Title: LPC O-16:0

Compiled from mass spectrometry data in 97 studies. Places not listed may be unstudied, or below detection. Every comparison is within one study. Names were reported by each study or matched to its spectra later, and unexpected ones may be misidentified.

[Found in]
* blood plasma (Homo sapiens)	12 studies
* blood serum (Homo sapiens)	6 studies
* liver (Mus musculus)	6 studies
* blood plasma (Mus musculus)	4 studies
* blood serum (Mus musculus)	4 studies
* blood plasma (Rattus norvegicus)	3 studies
* HEK293 cells (Homo sapiens)	2 studies
* left ventricle (Homo sapiens)	2 studies
* feces (Mus musculus)	2 studies
* cecal contents (Mus musculus)	2 studies
* heart (Mus musculus)	2 studies
* cerebral cortex (Mus musculus)	2 studies
* cultured cells (Trypanosoma brucei brucei)	2 studies
* feces (microbial community with Homo sapiens)	2 studies
* follicular fluid (Bos taurus)	1 study
* skeletal muscle (Bos taurus)	1 study
* duodenum (Canis lupus familiaris)	1 study
* ileum (Canis lupus familiaris)	1 study
* blood plasma (Canis lupus familiaris)	1 study
* 1771 cells (Canis lupus familiaris)	1 study
* 17CM98 cells (Canis lupus familiaris)	1 study
* Bliley cells (Canis lupus familiaris)	1 study
* CML10C2 cells (Canis lupus familiaris)	1 study
* Jones cells (Canis lupus familiaris)	1 study
* STSA-1 cells (Canis lupus familiaris)	1 study
* Tyler2 cells (Canis lupus familiaris)	1 study
* skeletal muscle (Danio rerio)	1 study
* urine (Homo sapiens)	1 study
* K562 cells (Homo sapiens)	1 study
* iPSC-derived cardiomyocytes (Homo sapiens)	1 study
* dedifferentiated liposarcoma cells (Homo sapiens)	1 study
* CD4+ T cells (Homo sapiens)	1 study
* subcutaneous adipose tissue (Homo sapiens)	1 study
* visceral adipose tissue (Homo sapiens)	1 study
* jejunum lumen (Homo sapiens)	1 study
* hepatocytes (Homo sapiens)	1 study
* feces (Homo sapiens)	1 study
* bone (Homo sapiens)	1 study
* brain organoids (Homo sapiens)	1 study
* superior frontal grey matter (Homo sapiens)	1 study
* superior frontal white matter (Homo sapiens)	1 study
* superior parietal grey matter (Homo sapiens)	1 study
* superior parietal white matter (Homo sapiens)	1 study
* A375 cells (Homo sapiens)	1 study
* amniotic fluid (Homo sapiens)	1 study
* aortic valve (Homo sapiens)	1 study
* MIA PaCa-2 cells (Homo sapiens)	1 study
* iPSC-derived microglia (Homo sapiens)	1 study
* blood (Homo sapiens)	1 study
* RCC4 cells (Homo sapiens)	1 study
* HT-1080 cells (Homo sapiens)	1 study
* juvenile whole animal (Metacarcinus magister)	1 study
* C2C12 cells (Mus musculus)	1 study
* adrenal gland (Mus musculus)	1 study
* brown adipose tissue (Mus musculus)	1 study
* kidney (Mus musculus)	1 study
* small intestine (Mus musculus)	1 study
* testis (Mus musculus)	1 study
* distal small intestine (Mus musculus)	1 study
* gastric antrum (Mus musculus)	1 study
* gastric corpus (Mus musculus)	1 study
* epididymal adipose tissue (Mus musculus)	1 study
* skeletal muscle (Mus musculus)	1 study
* small intestine contents (Mus musculus)	1 study
* entorhinal cortex (Mus musculus)	1 study
* primary visual cortex (Mus musculus)	1 study
* cortical neurons (Mus musculus)	1 study
* macrophages (Mus musculus)	1 study
* lung airways (Mus musculus)	1 study
* cecal contents (Mus musculus with Eggerthella lenta)	1 study
* large intestine contents (Mus musculus)	1 study
* large intestine contents (Mus musculus with Eggerthella lenta)	1 study
* blood serum (Mus musculus with Toxoplasma gondii)	1 study
* stomach contents (Mus musculus)	1 study
* proximal small intestine contents (Mus musculus)	1 study
* mid small intestine contents (Mus musculus)	1 study
* distal small intestine contents (Mus musculus)	1 study
* colon contents (Mus musculus)	1 study
* heart ventricle (Mus musculus)	1 study
* CD8+ T cells (Mus musculus)	1 study
* brain (Mus musculus)	1 study
* CD4+ T cells (Mus musculus)	1 study
* bone marrow-derived macrophages (Mus musculus)	1 study
* cortex (Mus musculus)	1 study
* optic chiasm (Xenopus laevis)	1 study
* optic tectum (Xenopus laevis)	1 study
* stool (microbial community with Homo sapiens)	1 study

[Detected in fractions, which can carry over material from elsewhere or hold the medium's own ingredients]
* corpus luteum, lipid droplets (Bos taurus)	1 study
* skeletal muscle, mitochondria (Homo sapiens)	1 study
* frontal cortex, extracellular vesicles (Homo sapiens)	1 study
* gastric corpus, isolated glands (Mus musculus)	1 study
* heart, mitochondria (Mus musculus)	1 study
* skeletal muscle, mitochondria (Mus musculus)	1 study
* kidney cortex, mitochondria (Rattus norvegicus)	1 study

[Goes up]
* adipose tissue of wild-caught male Mozambique tilapia from Loskop Dam | pansteatitis vs healthy, in males | 6.3-fold (n=9)
* tricuspid aortic valve tissue from female patients with fibro-calcific aortic valve disease | fibrotic vs mildly diseased section | 6.4-fold (n=6)
* tricuspid aortic valve tissue from female patients with fibro-calcific aortic valve disease | calcific vs mildly diseased section | 13-fold (n=6)
* tricuspid aortic valve tissue from male patients with fibro-calcific aortic valve disease | calcific vs mildly diseased section | 7.5-fold (n=8)
* bicuspid aortic valve tissue from female patients with fibro-calcific aortic valve disease | calcific vs mildly diseased section | 7.8-fold (n=4)
* bicuspid aortic valve tissue from male patients with fibro-calcific aortic valve disease | calcific vs mildly diseased section | 8.3-fold (n=4)
* blood plasma of 26-week-old female mice | alkylglycerol diet vs standard chow, in dilated cardiomyopathy | 6.1-fold (n=7)
* blood plasma of 26-week-old female mice | alkylglycerol diet vs standard chow, in non-transgenic mice | 6.4-fold (n=11)
* blood plasma of 26-week-old male mice | alkylglycerol diet vs standard chow, in dilated cardiomyopathy | 4.4-fold (n=8)
* cultured bloodstream-form Trypanosoma brucei brucei strain 427 cells | MMV689028 (0.5 µM, 5 h) vs DMSO | 2.7-fold (n=4)
* cultured bloodstream-form Trypanosoma brucei brucei strain 427 cells | MMV689029 (0.5 µM, 5 h) vs DMSO | 2.5-fold (n=4)
* human feces | colorectal cancer vs healthy controls | 2.5-fold (n=30)
* left ventricle heart tissue of mice | infarct region 3 h after ischemia/reperfusion vs sham control | 1.7-fold (n=6)
* left ventricle heart tissue of mice | infarct region 24 h after ischemia/reperfusion vs sham control | 5.1-fold (n=6)
* left ventricle heart tissue of mice | infarct region 3 days after ischemia/reperfusion vs sham control | 3.8-fold (n=6)
* left ventricle heart tissue of mice | border region 24 h after ischemia/reperfusion vs sham control | 2.8-fold (n=6)
* left ventricle heart tissue of mice | border region 3 days after ischemia/reperfusion vs sham control | 3.7-fold (n=6)
* ventricles of 26-week-old female mice | alkylglycerol diet vs standard chow, in dilated cardiomyopathy | 15-fold (n=7)
* ventricles of 26-week-old female mice | alkylglycerol diet vs standard chow, in non-transgenic mice | 13-fold (n=11)
* ventricles of 26-week-old male mice | alkylglycerol diet vs standard chow, in dilated cardiomyopathy | 11-fold (n=8)
* ventricles of 26-week-old male mice | alkylglycerol diet vs standard chow, in non-transgenic mice | 7.3-fold (n=7)
* microdissected lung airways of adult female BALB/c mice | house dust mite sensitization vs saline, filtered air | 2.4-fold (n=8)
* microdissected lung airways of adult male BALB/c mice | house dust mite sensitization vs saline, filtered air | 1.5-fold (n=8)

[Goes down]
* atria of approximately 20-week-old female FVB/N mice | dnPI3K transgene (homozygous) vs non-transgenic, females | 1.6-fold (n=10)
* atria of approximately 20-week-old male FVB/N mice | dnPI3K transgene (homozygous) vs non-transgenic, males | 1.9-fold (n=7)
* blood plasma of fasted adult Beagle dogs in the tetracosactide study | tetracosactide (25 weeks) vs before treatment | 1.9-fold (n=6)
* blood plasma of rats fed a high-fat diet | after meal vs before meal, high-fat diet | 1.5-fold (n=10)
* blood plasma of rats fed a high-fat diet vs blood plasma of rats fed a low-fat control diet | high-fat diet vs low-fat control diet, after meal | 1.7-fold (n=10)
* blood plasma of adult male FVB/NJ mice | streptozotocin-induced diabetes (16 weeks) vs non-diabetic vehicle | 1.7-fold (n=6)
* blood plasma of female LDLr-/- mice | trifluoroacetate vs PBS vehicle | 1.6-fold (n=10)
* bone marrow-derived macrophages from mice | LPS plus IFNγ vs untreated | 6.9-fold (n=4)
* in vitro differentiated CD4+ T cells from wild-type C57BL/6 mice | Th17 conditions vs no added cytokines, wild type | 1.8-fold (n=3)
* activated OT-I CD8+ T cells from mice expanded in culture | phosphoethanolamine (1 day) vs control medium | 2.3-fold (n=5)
* activated OT-I CD8+ T cells from mice expanded in culture | phosphoethanolamine (3 days) vs control medium | 5.6-fold (n=5)
* activated OT-I CD8+ T cells from mice expanded in culture | phosphoethanolamine (5 days) vs control medium | 4.9-fold (n=5)
* cecal contents of germ-free mice | humanization with healthy human stool vs germ-free | 4.8-fold (n=4)
* feces of infants and young children | age 24 months vs birth | 3.8-fold (n=40)
* feces of adult C57BL/6 mice | specific-pathogen-free microbiota vs germ-free | 4.3-fold (n=6)
* ventricles of 26-week-old female mice | dilated cardiomyopathy vs non-transgenic, both on standard chow | 1.9-fold (n=8)
* human K562 cells | 1000 nM methotrexate (24 h) vs vehicle | 3.7-fold (n=10)
* primary human subcutaneous white preadipocytes expanded in culture and differentiated into adipocytes | 3 days after induction of differentiation vs preadipocytes | 3.5-fold (n=3)

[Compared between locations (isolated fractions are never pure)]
* Mus musculus | gastric corpus vs gastric antrum | 5.8-fold higher (n=6)
* left ventricle heart tissue of mice | infarct vs remote region 3 days after ischemia/reperfusion | 2.5-fold higher (n=6)